## arch-1 – Protein archease-like, Caenorhabditis elegans [Q9TZN1]

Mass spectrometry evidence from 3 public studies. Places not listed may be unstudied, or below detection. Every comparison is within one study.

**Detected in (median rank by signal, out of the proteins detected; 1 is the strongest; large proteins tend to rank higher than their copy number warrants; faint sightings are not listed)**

* whole body; rank 3700 of 5700 (2 studies, 3100 to 4300)
* L4 larva; rank 4100 of 6000 (1 study)

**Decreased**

* 15 °C vs 20 °C, both vehicle control (HCl), in whole adult wild-type Caenorhabditis elegans worms: 2.5x (n=4)